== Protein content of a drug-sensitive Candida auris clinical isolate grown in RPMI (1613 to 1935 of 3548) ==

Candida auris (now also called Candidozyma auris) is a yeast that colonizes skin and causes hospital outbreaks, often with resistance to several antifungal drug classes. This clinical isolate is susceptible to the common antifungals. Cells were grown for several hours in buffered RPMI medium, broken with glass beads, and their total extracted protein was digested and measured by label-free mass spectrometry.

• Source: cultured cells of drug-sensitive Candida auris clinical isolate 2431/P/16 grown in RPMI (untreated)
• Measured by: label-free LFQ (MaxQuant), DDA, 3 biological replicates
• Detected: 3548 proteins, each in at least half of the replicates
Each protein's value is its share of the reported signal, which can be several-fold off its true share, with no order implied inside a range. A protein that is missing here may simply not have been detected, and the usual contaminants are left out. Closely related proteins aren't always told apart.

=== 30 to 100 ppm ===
• AIM11, Altered inheritance of mitochondria protein 11
• ALG13, UDP-N-acetylglucosamine transferase subunit ALG13
• B9J08_000051, Mitochondrial genome maintenance protein MGM101
• B9J08_000074, Serine/threonine-protein phosphatase 2A 56 kDa regulatory subunit
• B9J08_000076, Calponin-homology (CH) domain-containing protein
• B9J08_000081, RRM domain-containing protein
• B9J08_000114, fructose-2,6-bisphosphate 2-phosphatase
• B9J08_000118, SYO1-like TPR repeats domain-containing protein
• B9J08_000129, Mitochondrial distribution and morphology protein 35
• B9J08_000145, Actin cytoskeleton-regulatory complex protein SLA1
• B9J08_000177, WD_REPEATS_REGION domain-containing protein
• B9J08_000195, Uncharacterized protein
• B9J08_000197, Uncharacterized protein
• B9J08_000200, Leucyl-tRNA synthetase
• B9J08_000204, Protein CASP
• B9J08_000251, aspartyl aminopeptidase
• B9J08_000260, eIF-2B GDP-GTP exchange factor subunit epsilon
• B9J08_000299, Dynamin-type G domain-containing protein
• B9J08_000312, SpoU_methylase domain-containing protein
• B9J08_000338, Sec3-PIP2_bind domain-containing protein
• B9J08_000344, Sulfhydryl oxidase
• B9J08_000347, MFS domain-containing protein
• B9J08_000419, Electron transfer flavoprotein-ubiquinone oxidoreductase
• B9J08_000464, Signal recognition particle receptor subunit beta
• B9J08_000501, Uncharacterized protein
• B9J08_000506, V-type proton ATPase subunit D
• B9J08_000525, Uncharacterized protein
• B9J08_000537, Pre-rRNA-processing protein PNO1
• B9J08_000566, 3-ketodihydrosphingosine reductase TSC10
• B9J08_000567, MICOS complex subunit MIC12
• B9J08_000577, Aminotransferase class I/classII large domain-containing protein
• B9J08_000580, Mss4-like protein
• B9J08_000581, Long-chain-alcohol oxidase
• B9J08_000590, RNA-binding protein
• B9J08_000608, ER membrane protein complex subunit 7 beta-sandwich domain-containing protein
• B9J08_000636, mitochondrial processing peptidase
• B9J08_000656, Epimerase domain-containing protein
• B9J08_000658, USP domain-containing protein
• B9J08_000700, Uncharacterized protein
• B9J08_000704, Uncharacterized protein
• B9J08_000724, Uncharacterized protein
• B9J08_000730, Uncharacterized protein
• B9J08_000733, Uncharacterized protein
• B9J08_000818, ABC transporter domain-containing protein
• B9J08_000826, Uncharacterized protein
• B9J08_000839, Importin N-terminal domain-containing protein
• B9J08_000854, Pyridoxamine 5'-phosphate oxidase Alr4036 family FMN-binding domain-containing protein
• B9J08_000866, Uncharacterized protein
• B9J08_000870, Nucleolar protein 12
• B9J08_000875, Uncharacterized protein
• B9J08_000886, Scaffold protein Nfu/NifU N-terminal domain-containing protein
• B9J08_000910, CP-type G domain-containing protein
• B9J08_000926, PEP-CTERM system TPR-repeat lipoprotein
• B9J08_000933, Uncharacterized protein
• B9J08_000951, Uncharacterized protein
• B9J08_001002, glucan endo-1,3-beta-D-glucosidase
• B9J08_001027, C2 NT-type domain-containing protein
• B9J08_001035, AD domain-containing protein
• B9J08_001043, Protein YOP1
• B9J08_001047, DNA-directed RNA polymerase II subunit rpb7
• B9J08_001068, Ubiquinol-cytochrome c chaperone domain-containing protein
• B9J08_001082, PH domain-containing protein
• B9J08_001091, Uncharacterized protein
• B9J08_001105, DNA helicase
• B9J08_001110, N-acetyltransferase domain-containing protein
• B9J08_001123, MoCF_biosynth domain-containing protein
• B9J08_001125, ABC transporter domain-containing protein
• B9J08_001151, Aldedh domain-containing protein
• B9J08_001153, Uncharacterized protein
• B9J08_001162, Uncharacterized protein
• B9J08_001170, Protein URE2
• B9J08_001172, Ribosome quality control complex subunit 2
• B9J08_001244, Hydrolase_4 domain-containing protein
• B9J08_001251, Large ribosomal subunit protein mL59 domain-containing protein
• B9J08_001297, Inositol hexakisphosphate and diphosphoinositol-pentakisphosphate kinase
• B9J08_001315, Allantoicase
• B9J08_001318, Trafficking protein particle complex subunit
• B9J08_001323, t-SNARE coiled-coil homology domain-containing protein
• B9J08_001356, Uncharacterized protein
• B9J08_001374, 6PF2K domain-containing protein
• B9J08_001386, Glc8 protein
• B9J08_001389, Phosphomevalonate kinase
• B9J08_001410, Cleavage/polyadenylation specificity factor A subunit C-terminal domain-containing protein
• B9J08_001471, KRR1 small subunit processome component
• B9J08_001493, Protein kinase domain-containing protein
• B9J08_001512, ATP-dependent RNA helicase DRS1
• B9J08_001516, Uncharacterized protein
• B9J08_001544, Post-GPI attachment to proteins factor 3
• B9J08_001560, PDCD2_C domain-containing protein
• B9J08_001584, Mitochondrial cytochrome c oxidase assembly factor
• B9J08_001596, Uncharacterized protein
• B9J08_001618, UBX domain-containing protein
• B9J08_001652, Fe-S protein assembly co-chaperone HscB
• B9J08_001654, ThiF domain-containing protein
• B9J08_001657, Uncharacterized protein
• B9J08_001687, IMP-specific 5-nucleotidase 1
• B9J08_001694, Protein YIF1
• B9J08_001697, protein-serine/threonine phosphatase
• B9J08_001698, Glycosyl hydrolase family 32 N-terminal domain-containing protein
• B9J08_001724, ABC transporter domain-containing protein
• B9J08_001725, Uncharacterized protein
• B9J08_001732, Calcineurin regulatory subunit
• B9J08_001751, Uncharacterized protein
• B9J08_001775, Uncharacterized protein
• B9J08_001779, LsmAD domain-containing protein
• B9J08_001806, GYF domain-containing protein
• B9J08_001828, 2-dehydropantoate 2-reductase
• B9J08_001831, Uncharacterized protein
• B9J08_001897, CULLIN_2 domain-containing protein
• B9J08_001933, Selenoprotein O
• B9J08_001945, Dus domain-containing protein
• B9J08_001963, Peroxin-14
• B9J08_001967, Beta_elim_lyase domain-containing protein
• B9J08_002000, Nucleolar protein 9
• B9J08_002056, ER membrane protein complex subunit 1
• B9J08_002067, Amino acid permease/ SLC12A domain-containing protein
• B9J08_002130, Proline dehydrogenase
• B9J08_002166, AB hydrolase-1 domain-containing protein
• B9J08_002207, Elongator complex protein 2
• B9J08_002235, Non-specific serine/threonine protein kinase
• B9J08_002243, Uncharacterized protein
• B9J08_002262, GH16 domain-containing protein
• B9J08_002278, U-box domain-containing protein
• B9J08_002285, Uncharacterized protein
• B9J08_002301, ATP-dependent RNA helicase
• B9J08_002308, Protein EFR3
• B9J08_002312, Uncharacterized protein
• B9J08_002317, Uncharacterized protein
• B9J08_002328, DLH domain-containing protein
• B9J08_002354, DRIM domain-containing protein
• B9J08_002384, Uncharacterized protein
• B9J08_002396, t-SNARE coiled-coil homology domain-containing protein
• B9J08_002412, Signal peptide peptidase
• B9J08_002444, Uncharacterized protein
• B9J08_002447, Altered inheritance of mitochondria protein 23, mitochondrial
• B9J08_002458, Histone acetyltransferase type B catalytic subunit
• B9J08_002506, DUF4110 domain-containing protein
• B9J08_002508, rRNA adenine N(6)-methyltransferase
• B9J08_002527, NADH dehydrogenase [ubiquinone] 1 beta subcomplex subunit 7
• B9J08_002537, Methyltransf_11 domain-containing protein
• B9J08_002562, TFIID subunit TAF5 NTD2 domain-containing protein
• B9J08_002617, TRP_N domain-containing protein
• B9J08_002637, Uncharacterized protein
• B9J08_002642, Cytochrome c oxidase-assembly factor COX23, mitochondrial
• B9J08_002664, NUA/TPR/MLP1-2-like domain-containing protein
• B9J08_002666, Amino acid permease/ SLC12A domain-containing protein
• B9J08_002683, Aminotransferase class I/classII large domain-containing protein
• B9J08_002702, t-SNARE coiled-coil homology domain-containing protein
• B9J08_002710, Uncharacterized protein
• B9J08_002711, Uncharacterized protein
• B9J08_002764, Asparaginase
• B9J08_002775, Uncharacterized protein
• B9J08_002799, CBS domain-containing protein
• B9J08_002806, Mitochondrial inner membrane protease ATP23
• B9J08_002816, Mitochondrial carrier protein
• B9J08_002828, RNase_PH domain-containing protein
• B9J08_002836, Magnesium and cobalt transport protein CorA
• B9J08_002846, Phospholipid/glycerol acyltransferase domain-containing protein
• B9J08_002862, Mitochondrial protein PET191
• B9J08_002870, CTP:phosphoethanolamine cytidylyltransferase
• B9J08_002879, Dolichyl-phosphate-mannose--protein mannosyltransferase
• B9J08_002936, Ribosomal lysine N-methyltransferase 4
• B9J08_002954, Uncharacterized protein
• B9J08_002966, U3 small nucleolar RNA-associated protein 10
• B9J08_003027, Protein BIG1
• B9J08_003035, Uncharacterized protein
• B9J08_003039, SRP9-21 domain-containing protein
• B9J08_003050, LNS2 domain-containing protein
• B9J08_003095, RRM domain-containing protein
• B9J08_003128, Uncharacterized protein
• B9J08_003186, Acyl-CoA thioesterase II
• B9J08_003201, THO complex subunit 2
• B9J08_003209, Uncharacterized protein
• B9J08_003216, Fe2OG dioxygenase domain-containing protein
• B9J08_003260, Uncharacterized protein
• B9J08_003298, WD_REPEATS_REGION domain-containing protein
• B9J08_003304, GRIP domain-containing protein
• B9J08_003307, Vacuolar protein sorting-associated protein 26
• B9J08_003315, Mitochondrial outer membrane protein IML2
• B9J08_003323, Oligomycin resistance ATP-dependent permease YOR1
• B9J08_003328, Uncharacterized protein
• B9J08_003462, Peroxisomal targeting signal receptor
• B9J08_003501, Prolyl-tRNA synthetase
• B9J08_003556, Uncharacterized protein
• B9J08_003558, Dopa 4,5-dioxygenase
• B9J08_003581, Uncharacterized protein
• B9J08_003586, DNA helicase
• B9J08_003602, Pre-rRNA-processing protein IPI3
• B9J08_003604, Protein kinase domain-containing protein
• B9J08_003617, General negative regulator of transcription subunit
• B9J08_003624, DOCKER domain-containing protein
• B9J08_003626, Protein phosphatase 1 regulatory subunit 7
• B9J08_003654, Altered inheritance of mitochondria protein 36, mitochondrial
• B9J08_003660, K Homology domain-containing protein
• B9J08_003671, Uncharacterized protein
• B9J08_003676, Transcription factor IWS1
• B9J08_003682, ATP-dependent (S)-NAD(P)H-hydrate dehydratase
• B9J08_003732, Glycogen synthase kinase 1
• B9J08_003737, Fatty acid hydroxylase domain-containing protein
• B9J08_003764, Dephospho-CoA kinase
• B9J08_003788, SEC7 domain-containing protein
• B9J08_003797, Metallophos domain-containing protein
• B9J08_003798, DNA-binding protein RAP1
• B9J08_003805, DUF866-domain-containing protein
• B9J08_003826, TRUD domain-containing protein
• B9J08_003847, Uncharacterized protein
• B9J08_003851, PX domain-containing protein
• B9J08_003853, Uncharacterized protein
• B9J08_003874, Imidazole glycerol phosphate synthase hisHF
• B9J08_003895, Endonuclease/exonuclease/phosphatase domain-containing protein
• B9J08_003931, Uncharacterized protein
• B9J08_003940, DNA-directed RNA polymerases I, II, and III subunit RPABC1
• B9J08_003942, Elongation of fatty acids protein
• B9J08_003966, FAR1 domain-containing protein
• B9J08_003983, Serine/threonine-protein phosphatase
• B9J08_004023, Altered inheritance of mitochondria protein 21
• B9J08_004030, cAMP-dependent protein kinase type 3
• B9J08_004043, Protein DOA1
• B9J08_004068, Vesicle-fusing ATPase
• B9J08_004069, Uncharacterized protein
• B9J08_004071, Uncharacterized protein
• B9J08_004130, Utp12 domain-containing protein
• B9J08_004137, Sec2p domain-containing protein
• B9J08_004164, Multiple RNA-binding domain-containing protein 1
• B9J08_004176, Triacylglycerol lipase
• B9J08_004182, Phosphatidylethanolamine N-methyltransferase
• B9J08_004206, Calnexin
• B9J08_004210, Peptidase_M48 domain-containing protein
• B9J08_004228, 4-nitrophenylphosphatase
• B9J08_004240, Class E vacuolar protein-sorting machinery protein HSE1
• B9J08_004285, Heat shock protein 78, mitochondrial
• B9J08_004299, GTP cyclohydrolase 1
• B9J08_004344, Phospholipid-transporting ATPase
• B9J08_004365, Succinate/fumarate mitochondrial transporter
• B9J08_004423, Translation machinery-associated protein 22
• B9J08_004430, ATP-dependent bile acid permease
• B9J08_004460, SH3 domain-containing protein
• B9J08_004496, NADP-dependent oxidoreductase domain-containing protein
• B9J08_004502, U3 small nucleolar RNA-associated protein 14
• B9J08_004511, SET domain-containing protein
• B9J08_004516, Spt20-like SEP domain-containing protein
• B9J08_004517, Uncharacterized protein
• B9J08_004528, Uncharacterized protein
• B9J08_004532, Endo-1,3(4)-beta-glucanase
• B9J08_004542, Very-long-chain (3R)-3-hydroxyacyl-CoA dehydratase
• B9J08_004552, Type VII secretion-associated serine protease mycosin
• B9J08_004557, ANK_REP_REGION domain-containing protein
• B9J08_004564, DUF1776-domain-containing protein
• B9J08_004580, Uncharacterized protein
• B9J08_004585, Uncharacterized protein
• B9J08_004586, MINDY_DUB domain-containing protein
• B9J08_004590, Uncharacterized protein
• B9J08_004596, Crossover junction endonuclease MUS81
• B9J08_004620, RRM domain-containing protein
• B9J08_004625, Ribosome biogenesis protein NSA2 homolog
• B9J08_004630, Uncharacterized protein
• B9J08_004635, Cytochrome c oxidase assembly protein COX19
• B9J08_004651, Zn-dependent peptidase
• B9J08_004667, Uncharacterized protein
• B9J08_004673, AB hydrolase-1 domain-containing protein
• B9J08_004676, RRM domain-containing protein
• B9J08_004682, Arginine biosynthesis bifunctional protein ArgJ, mitochondrial
• B9J08_004716, Ribosomal RNA-processing protein 4
• B9J08_004718, Uncharacterized protein
• B9J08_004719, WD repeat-containing protein JIP5
• B9J08_004734, Phosphoinositide 5-phosphatase
• B9J08_004751, Nudix hydrolase domain-containing protein
• B9J08_004781, 3-isopropylmalate dehydratase
• B9J08_004824, Arf-GAP domain-containing protein
• B9J08_004825, Uncharacterized protein
• B9J08_004837, Pyridoxal 5-phosphate synthase
• B9J08_004838, NAD(P)H:quinone oxidoreductase, type IV
• B9J08_004973, UBC core domain-containing protein
• B9J08_004998, Glutathione synthetase
• B9J08_005001, Altered inheritance rate of mitochondria protein 29
• B9J08_005007, Terpene cyclase/mutase family member
• B9J08_005008, U3 small nucleolar RNA-associated protein 22
• B9J08_005016, Nucleoporin Nup133/Nup155-like C-terminal domain-containing protein
• B9J08_005021, Rab-GAP TBC domain-containing protein
• B9J08_005029, Early meiotic induction protein 1
• B9J08_005035, Rab-GAP TBC domain-containing protein
• B9J08_005076, Mitochondrial import inner membrane translocase subunit TIM22
• B9J08_005137, Cyclin N-terminal domain-containing protein
• B9J08_005140, Nudix hydrolase domain-containing protein
• B9J08_005148, Uncharacterized protein
• B9J08_005164, Uncharacterized protein
• B9J08_005170, Complex 1 LYR protein domain-containing protein
• B9J08_005175, L-type lectin-like domain-containing protein
• B9J08_005181, Mitochondrial carrier protein
• B9J08_005185, J domain-containing protein
• B9J08_005205, Dystroglycan-type cadherin-like domain-containing protein
• B9J08_005214, WD_REPEATS_REGION domain-containing protein
• B9J08_005220, Elongator complex protein 1
• B9J08_005231, Carbamoyl-phosphate synthase (glutamine-hydrolyzing)
• B9J08_005251, Ribosomal RNA small subunit methyltransferase NEP1
• B9J08_005274, Uncharacterized protein
• B9J08_005282, AP-1 complex subunit gamma
• B9J08_005296, Uncharacterized protein
• B9J08_005309, Alkaline phytoceramidase
• B9J08_005327, Sm protein G
• B9J08_005338, WD_REPEATS_REGION domain-containing protein
• B9J08_005346, Protein BOI2
• B9J08_005351, Uncharacterized protein
• B9J08_005364, tRNA (adenine(58)-N(1))-methyltransferase non-catalytic subunit TRM6
• B9J08_005373, ATP-dependent RNA helicase DBP9
• B9J08_005397, Cytosine deaminase
• B9J08_005404, PlsC domain-containing protein
• B9J08_005414, acidPPc domain-containing protein
• B9J08_005430, ABC transporter domain-containing protein
• B9J08_005432, Monothiol glutaredoxin-5, mitochondrial
• B9J08_005433, Protein kinase domain-containing protein
• B9J08_005442, WD_REPEATS_REGION domain-containing protein
• B9J08_005493, Uncharacterized protein
• B9J08_005525, Mevalonate kinase
• BNA1, 3-hydroxyanthranilate 3,4-dioxygenase
• EFM4, Protein-lysine N-methyltransferase EFM4
• ERB1, Ribosome biogenesis protein ERB1
• MCM7, DNA replication licensing factor MCM7
• MED20, Mediator of RNA polymerase II transcription subunit 20
• NOP7, Pescadillo homolog
• PTR_A, Peptide transporter PTR_A
• TRM5, tRNA (guanine(37)-N1)-methyltransferase
• TRM82, tRNA (guanine-N(7)-)-methyltransferase non-catalytic subunit TRM82